## Pcmt, Protein-L-isoaspartate(D-aspartate) O-methyltransferase, Drosophila melanogaster [Q27869]

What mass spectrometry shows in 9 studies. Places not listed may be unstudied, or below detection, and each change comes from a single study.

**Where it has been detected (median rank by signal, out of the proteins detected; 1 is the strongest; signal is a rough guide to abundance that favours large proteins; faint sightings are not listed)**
- testis	no. 1100 of 5700 (1 study)
- head	no. 2000 of 5300 (3 studies, 1200 to 2200)
- prepupa	no. 2500 of 6900 (1 study)
- preblastoderm embryo extract	no. 1700 of 2500 (1 study)
- S2R+ cells	no. 2600 of 4200 (1 study)

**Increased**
- Fl(2)d knockdown vs lacZ control knockdown [Drosophila S2R+ cells]: 1.5x (n=4)

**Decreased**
- P. entomophila infection (16 h) vs uninfected [dissected guts of adult female Drosophila melanogaster]: 1.7x (n=5)

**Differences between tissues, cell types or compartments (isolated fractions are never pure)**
- jump muscle vs flight muscle [Drosophila melanogaster]: 1.8x higher (n=2)